== Protein content of untreated Pseudomonas aeruginosa PAO1 cultures [1-259 of 4149] ==

Whole-cell protein extracts of the opportunistic pathogen Pseudomonas aeruginosa strain PAO1, grown in culture without any added compound, were analysed by label-free data-independent mass spectrometry. These cultures were the untreated control in a study of an experimental antibacterial compound applied at multiples of its minimum inhibitory concentration (MIC), the lowest concentration that prevents visible growth.

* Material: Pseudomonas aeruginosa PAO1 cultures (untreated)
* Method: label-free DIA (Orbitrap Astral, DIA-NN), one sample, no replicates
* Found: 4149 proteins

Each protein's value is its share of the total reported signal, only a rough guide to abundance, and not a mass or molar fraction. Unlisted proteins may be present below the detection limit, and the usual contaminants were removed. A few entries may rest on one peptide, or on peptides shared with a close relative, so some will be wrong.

oprI (Major outer membrane lipoprotein): 18000 ppm; oprF (Outer membrane porin F): 13000 ppm; hupB (DNA-binding protein HU-beta): 12000 ppm; tufA (Elongation factor Tu): 11000 ppm; azu (Azurin): 8800 ppm; acpP1 (Acyl carrier protein 1): 8200 ppm; groEL (Chaperonin GroEL): 8100 ppm; groES (Co-chaperonin GroES): 7200 ppm; PA0456 (Probable cold-shock protein): 6100 ppm; ahpC (Alkyl hydroperoxide reductase C): 5500 ppm; sodB (Superoxide dismutase [Fe]): 5100 ppm; oprG (Outer membrane protein OprG): 4800 ppm; atpA (ATP synthase subunit alpha): 4600 ppm; icd (Isocitrate dehydrogenase [NADP]): 4500 ppm; cbpD (Chitin-binding protein CbpD): 4500 ppm; oprD (Porin D): 4500 ppm; PA3309 (UspA domain-containing protein): 4400 ppm; oprH (Outer membrane beta-barrel protein): 4300 ppm; phhB (Pterin-4-alpha-carbinolamine dehydratase): 4200 ppm; PA3529 (Thioredoxin peroxidase): 4100 ppm; rpsG (Small ribosomal subunit protein uS7): 4000 ppm; PA5312 (Probable aldehyde dehydrogenase): 3900 ppm; ndk (Nucleoside diphosphate kinase): 3800 ppm; dnaK (Chaperone protein DnaK): 3800 ppm; mvaT (MvaT): 3700 ppm.
atpD (ATP synthase subunit beta): 3400 ppm; PA0588 (PrkA AAA domain-containing protein): 3200 ppm; rpsL (Small ribosomal subunit protein uS12): 3100 ppm; rpsA (Small ribosomal subunit protein bS1): 3100 ppm; rpsJ (Small ribosomal subunit protein uS10): 3000 ppm; atpE (ATP synthase subunit c): 3000 ppm; sucB (Dihydrolipoyllysine-residue succinyltransferase component of 2-oxoglutarate dehydrogenase complex): 3000 ppm; PA4431 (Ubiquinol-cytochrome c reductase iron-sulfur subunit): 2900 ppm; rplE (Large ribosomal subunit protein uL5): 2900 ppm; rpsB (Small ribosomal subunit protein uS2): 2800 ppm; PA0122 (Hemolysin): 2800 ppm; PA5178 (Potassium binding protein Kbp): 2800 ppm; algP (Transcriptional regulatory protein AlgP): 2800 ppm; lpdG (Dihydrolipoyl dehydrogenase): 2800 ppm; rplB (Large ribosomal subunit protein uL2): 2800 ppm; PA0962 (Probable dna-binding stress protein): 2800 ppm; PA4739 (Osmotically-inducible protein Y): 2800 ppm; phzB2 (Phenazine biosynthesis protein PhzB2): 2700 ppm; rplQ (Large ribosomal subunit protein bL17): 2700 ppm; PA1159 (Probable cold-shock protein): 2700 ppm; rpsU (Small ribosomal subunit protein bS21): 2700 ppm; PA2760 (Probable outer membrane protein): 2600 ppm; etfA (Electron transfer flavoprotein subunit alpha): 2600 ppm; rpsQ (Small ribosomal subunit protein uS17): 2600 ppm; trxA (Thioredoxin): 2600 ppm.
rplU (Large ribosomal subunit protein bL21): 2500 ppm; arcA (Arginine deiminase): 2500 ppm; pal (Peptidoglycan-associated lipoprotein): 2500 ppm; PA1342 (L-glutamate/L-aspartate-binding protein): 2500 ppm; phaF (Polyhydroxyalkanoate synthesis protein PhaF): 2500 ppm; chiC (chitinase): 2400 ppm; bkdB (Lipoamide acyltransferase component of branched-chain alpha-keto acid dehydrogenase complex): 2400 ppm; sucC (Succinate--CoA ligase [ADP-forming] subunit beta): 2400 ppm; davT (5-aminovalerate aminotransferase DavT): 2400 ppm; braC (Leucine-, isoleucine-, valine-, threonine-, and alanine-binding protein): 2400 ppm; rplA (Large ribosomal subunit protein uL1): 2400 ppm; arcB (Ornithine carbamoyltransferase, catabolic): 2400 ppm; rpsD (Small ribosomal subunit protein uS4): 2400 ppm; PA0423 (UPF0312 protein PA0423): 2300 ppm; PA2575 (Nitroreductase domain-containing protein): 2300 ppm; rpsP (Small ribosomal subunit protein bS16): 2300 ppm; glnA (Glutamine synthetase): 2200 ppm; rpsE (Small ribosomal subunit protein uS5): 2200 ppm; mexA (Multidrug resistance protein MexA): 2200 ppm; etfB (Electron transfer flavoprotein subunit beta): 2200 ppm; atoB (Acetyl-CoA acetyltransferase): 2200 ppm; rpsH (Small ribosomal subunit protein uS8): 2200 ppm; rplN (Large ribosomal subunit protein uL14): 2100 ppm; acnB (Aconitate hydratase B): 2100 ppm; rpsM (Small ribosomal subunit protein uS13): 2100 ppm.
rplR (Large ribosomal subunit protein uL18): 2100 ppm; sucD (Succinate--CoA ligase [ADP-forming] subunit alpha): 2100 ppm; PA3785 (Copper chaperone PCu(A)C): 2100 ppm; rpsR (Small ribosomal subunit protein bS18): 2100 ppm; PA4078 (Probable nonribosomal peptide synthetase): 2100 ppm; PA1053 (Glycine zipper 2TM domain-containing protein): 2100 ppm; rpsC (Small ribosomal subunit protein uS3): 2100 ppm; gltA (Citrate synthase): 2000 ppm; rplF (Large ribosomal subunit protein uL6): 2000 ppm; fusA (Elongation factor G 1): 2000 ppm; PA4463 (Ribosome hibernation promoting factor): 2000 ppm; tsf (Elongation factor Ts): 2000 ppm; rplX (Large ribosomal subunit protein uL24): 2000 ppm; rplO (Large ribosomal subunit protein uL15): 2000 ppm; PA2152 (maltose alpha-D-glucosyltransferase): 2000 ppm; rplD (Large ribosomal subunit protein uL4): 2000 ppm; rpmE (Large ribosomal subunit protein bL31): 2000 ppm; rplY (Large ribosomal subunit protein bL25): 2000 ppm; hupN (DNA-binding protein): 2000 ppm; PA1041 (Probable outer membrane protein): 1900 ppm; icmP (Insulin-cleaving metalloproteinase outer membrane protein): 1900 ppm; davD (Glutarate-semialdehyde dehydrogenase): 1900 ppm; osmE (Osmotically inducible lipoprotein OsmE): 1900 ppm; rpsI (Small ribosomal subunit protein uS9): 1900 ppm; gdhB (NAD-specific glutamate dehydrogenase): 1900 ppm.
rplV (Large ribosomal subunit protein uL22): 1900 ppm; oprC (Copper transport outer membrane porin OprC): 1900 ppm; PA0315 (DUF4399 domain-containing protein): 1800 ppm; rpmB (Large ribosomal subunit protein bL28): 1800 ppm; amiE (Aliphatic amidase): 1800 ppm; rplI (Large ribosomal subunit protein bL9): 1800 ppm; rplP (Large ribosomal subunit protein uL16): 1800 ppm; mmsA (Methylmalonate-semialdehyde dehydrogenase [acylating]): 1800 ppm; rplJ (Large ribosomal subunit protein uL10): 1800 ppm; rpsK (Small ribosomal subunit protein uS11): 1800 ppm; PA1772 (Putative 4-hydroxy-4-methyl-2-oxoglutarate aldolase): 1700 ppm; PA0388 (DUF4426 domain-containing protein): 1700 ppm; rpsS (Small ribosomal subunit protein uS19): 1700 ppm; PA3922 (Uncharacterized protein PA3922): 1700 ppm; hupA (DNA-binding protein HU-alpha): 1700 ppm; rplS (Large ribosomal subunit protein bL19): 1700 ppm; PA0329 (UPF0339 protein PA0329): 1600 ppm; PA4455 (Intermembrane phospholipid transport system permease protein MlaE): 1600 ppm; aotJ (ABC transporter substrate-binding protein): 1600 ppm; atpF (ATP synthase subunit b): 1600 ppm; fba (Fructose-bisphosphate aldolase): 1600 ppm; katA (Catalase A): 1600 ppm; rpsO (Small ribosomal subunit protein uS15): 1600 ppm; PA4352 (UspA domain-containing protein): 1600 ppm; mscL (Large-conductance mechanosensitive channel): 1600 ppm.
bkdA1 (2-oxoisovalerate dehydrogenase subunit alpha): 1600 ppm; rpsN (Small ribosomal subunit protein uS14): 1500 ppm; spuD (Putrescine-binding periplasmic protein SpuD): 1500 ppm; liuD (Biotin carboxylase): 1500 ppm; rpsT (Small ribosomal subunit protein bS20): 1500 ppm; rpoA (DNA-directed RNA polymerase subunit alpha): 1500 ppm; PA4738 (UPF0337 protein PA4738): 1500 ppm; rplK (Large ribosomal subunit protein uL11): 1500 ppm; rpsF (Small ribosomal subunit protein bS6): 1400 ppm; dnaN (Beta sliding clamp): 1400 ppm; fabB (3-oxoacyl-[acyl-carrier-protein] synthase 1): 1400 ppm; PA4441 (Z-ring associated protein G): 1400 ppm; PA2634 (Isocitrate lyase): 1400 ppm; aceE (Pyruvate dehydrogenase E1 component): 1400 ppm; accB (Biotin carboxyl carrier protein of acetyl-CoA carboxylase): 1400 ppm; pctA (Methyl-accepting chemotaxis protein PctA): 1400 ppm; atpG (ATP synthase gamma chain): 1400 ppm; prpC (Citrate synthase): 1400 ppm; tpx (Thiol peroxidase): 1400 ppm; accC (Biotin carboxylase): 1400 ppm; pgk (Phosphoglycerate kinase): 1400 ppm; acnA (Aconitate hydratase A): 1400 ppm; lpdV (Dihydrolipoyl dehydrogenase): 1400 ppm; rpoC (DNA-directed RNA polymerase subunit beta'): 1400 ppm; phhC (Aromatic-amino-acid aminotransferase): 1400 ppm.
fahA (fumarylacetoacetase): 1300 ppm; tig (Trigger factor): 1300 ppm; phoP (Two-component response regulator PhoP): 1300 ppm; pagL (Lipid A deacylase PagL): 1300 ppm; PA5153 (Amino acid (Lysine/arginine/ornithine/histidine/octopine) ABC transporter periplasmic binding protein): 1300 ppm; metK (S-adenosylmethionine synthase): 1300 ppm; adhA (alcohol dehydrogenase): 1300 ppm; mmsB (3-hydroxyisobutyrate dehydrogenase): 1300 ppm; rpmH (Large ribosomal subunit protein bL34): 1300 ppm; rpmF (Large ribosomal subunit protein bL32): 1300 ppm; ahcY (Adenosylhomocysteinase): 1300 ppm; PA2331 (Carboxymuconolactone decarboxylase-like domain-containing protein): 1300 ppm; lptF (Lipotoxon F, LptF): 1300 ppm; sbcC (Nuclease SbcCD subunit C): 1300 ppm; minD (Septum site-determining protein MinD): 1300 ppm; PA2552 (3-sulfinopropanoyl-CoA desulfinase): 1300 ppm; clpP2 (ATP-dependent Clp protease proteolytic subunit 2): 1300 ppm; rpmC (Large ribosomal subunit protein uL29): 1300 ppm; PA1830 (SCP2 domain-containing protein): 1300 ppm; PA0039 (DUF1161 domain-containing protein): 1200 ppm; PA4429 (Probable cytochrome c1): 1200 ppm; rplT (Large ribosomal subunit protein bL20): 1200 ppm; rpoB (DNA-directed RNA polymerase subunit beta): 1200 ppm; rplM (Large ribosomal subunit protein uL13): 1200 ppm; hemB (Delta-aminolevulinic acid dehydratase): 1200 ppm.
sdhA (Succinate dehydrogenase flavoprotein subunit): 1200 ppm; hmgA (Homogentisate 1,2-dioxygenase): 1200 ppm; rplC (Large ribosomal subunit protein uL3): 1200 ppm; rpmG (Large ribosomal subunit protein bL33): 1200 ppm; ppsA (Phosphoenolpyruvate synthase): 1200 ppm; rpmA (Large ribosomal subunit protein bL27): 1200 ppm; PA4430 (Cytochrome b): 1200 ppm; PA2433 (Secreted protein): 1200 ppm; fpr (Ferredoxin--NADP reductase): 1200 ppm; ppa (Inorganic pyrophosphatase): 1200 ppm; PA2553 (Probable acyl-CoA thiolase): 1100 ppm; dsbA (Thiol:disulfide interchange protein DsbA): 1100 ppm; atpC (ATP synthase epsilon chain): 1100 ppm; PA2815 (Acyl-coenzyme A dehydrogenase): 1100 ppm; spuC (Putrescine--pyruvate aminotransferase): 1100 ppm; aspS (Aspartate--tRNA(Asp/Asn) ligase): 1100 ppm; dctP (C4-dicarboxylate-binding periplasmic protein DctP): 1100 ppm; oprM (Outer membrane protein OprM): 1100 ppm; aceF (Dihydrolipoyllysine-residue acetyltransferase component of pyruvate dehydrogenase complex): 1100 ppm; bdhA (3-hydroxybutyrate dehydrogenase): 1100 ppm; hflC (Protein HflC): 1100 ppm; fabG (3-oxoacyl-[acyl-carrier-protein] reductase FabG): 1100 ppm; PA3533 (Glutaredoxin): 1100 ppm; glnK (Nitrogen regulatory protein P-II 2): 1100 ppm; ssb (Single-stranded DNA-binding protein): 1100 ppm.
pnp (Polyribonucleotide nucleotidyltransferase): 1100 ppm; minE (Cell division topological specificity factor): 1100 ppm; htpG (Chaperone protein HtpG): 1100 ppm; rpmD (Large ribosomal subunit protein uL30): 1100 ppm; sdhB (Succinate dehydrogenase iron-sulfur subunit): 1100 ppm; cioA (Cyanide insensitive terminal oxidase): 1100 ppm; rnk (Nucleoside diphosphate kinase regulator): 1100 ppm; ccoP1 (Cbb3-type cytochrome c oxidase subunit): 1100 ppm; frr (Ribosome-recycling factor): 1100 ppm; dapA (4-hydroxy-tetrahydrodipicolinate synthase): 1000 ppm; glcB (Malate synthase G): 1000 ppm; speA (2,3-dihydroxy-2,3-dihydro-p-cumate dehydrogenase): 1000 ppm; eno (Enolase): 1000 ppm; secB (Protein-export protein SecB): 1000 ppm; PA1464 (Probable purine-binding chemotaxis protein): 1000 ppm; PA3001 (Glyceraldehyde-3-phosphate dehydrogenase): 1000 ppm; fur (Ferric uptake regulation protein): 1000 ppm; fliC (B-type flagellin): 1000 ppm; PA2667 (MvaT DNA-binding domain-containing protein): 1000 ppm; arcC (Carbamate kinase): 1000 ppm; fptA (Fe(3+)-pyochelin receptor): 990 ppm; ppgL (Periplasmic gluconolactonase, PpgL): 990 ppm; bkdA2 (2-oxoisovalerate dehydrogenase subunit beta): 990 ppm; mexB (Multidrug resistance protein MexB): 980 ppm; efp (Elongation factor P): 980 ppm.
ihfA (Integration host factor subunit alpha): 970 ppm; sucA (2-oxoglutarate dehydrogenase E1 component): 960 ppm; gcvH1 (Glycine cleavage system H protein 1): 950 ppm; PA1833 (Probable oxidoreductase): 940 ppm; nirS (Nitrite reductase): 940 ppm; ettA (Energy-dependent translational throttle protein EttA): 940 ppm; clpX (ATP-dependent Clp protease ATP-binding subunit ClpX): 930 ppm; PA3190 (Probable sugar-binding periplasmic protein): 920 ppm; mucD (Probable periplasmic serine endoprotease DegP-like): 910 ppm; PA3691 (DUF4398 domain-containing protein): 900 ppm; PA4907 (Probable short-chain dehydrogenase): 900 ppm; pyrG (CTP synthase): 890 ppm; PA0745 (Probable enoyl-CoA hydratase/isomerase): 890 ppm; PA4022 (Probable aldehyde dehydrogenase): 890 ppm; hpd (4-hydroxyphenylpyruvate dioxygenase): 890 ppm; PA1789 (UspA domain-containing protein): 890 ppm; PA3313 (Solute-binding protein family 3/N-terminal domain-containing protein): 890 ppm; PA4395 (Cyclic di-GMP-binding protein PA4395): 890 ppm; mcpB (Methyl-accepting chemotaxis protein McpB): 890 ppm; aspA (Aspartate ammonia-lyase): 890 ppm; dksA (RNA polymerase-binding transcription factor DksA): 880 ppm; phzB1 (Phenazine biosynthesis protein PhzB1): 880 ppm; PA4842 (DUF2333 family protein): 880 ppm; A0A494WHQ5: 880 ppm; PA5245 (Glyoxalase): 870 ppm.
guaB (Inosine-5'-monophosphate dehydrogenase): 870 ppm; pckA (Phosphoenolpyruvate carboxykinase (ATP)): 860 ppm; fadD1 (Long-chain-fatty-acid--CoA ligase): 860 ppm; PA3712 (Tellurite resistance TerB family protein): 860 ppm; clpP1 (ATP-dependent Clp protease proteolytic subunit 1): 860 ppm; msrA (Peptide methionine sulfoxide reductase MsrA): 860 ppm; xcpZ (Type II secretion system protein M): 860 ppm; PA1579 (Uncharacterized protein PA1579): 860 ppm; gcvP1 (Glycine dehydrogenase (decarboxylating) 1): 850 ppm.

The most abundant proteins are the outer membrane lipoprotein OprI and the major porin OprF, followed by the nucleoid protein HU-beta, elongation factor Tu, the copper protein azurin, acyl carrier protein and the GroEL/GroES chaperonin, as expected for a Gram-negative bacterium. Several other outer membrane proteins (OprG, OprD, OprH) and oxidative-stress enzymes such as alkyl hydroperoxide reductase and iron superoxide dismutase also rank high. The phenazine biosynthesis protein PhzB2 and the chitin-binding protein CbpD, both associated with virulence, are among the more abundant proteins.